# TCDM_03809, Flagellum attachment zone protein 3, Trypanosoma cruzi [V5BSM8]

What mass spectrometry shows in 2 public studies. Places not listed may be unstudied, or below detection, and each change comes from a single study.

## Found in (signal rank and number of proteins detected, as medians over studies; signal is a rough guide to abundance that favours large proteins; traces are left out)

  cultured cells (Trypanosoma cruzi with Rattus norvegicus) — no. 420 of 3100 (1 study)
  cultured cells — no. 530 of 3400 (2 studies, 410 to 650)

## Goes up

  Trypanosoma cruzi Sylvio X10 amastigotes purified from infected H9-C2 cardiomyocyte cultures vs Trypanosoma cruzi Sylvio X10 epimastigotes from axenic culture | amastigotes vs epimastigotes | 1.5-fold (n=4)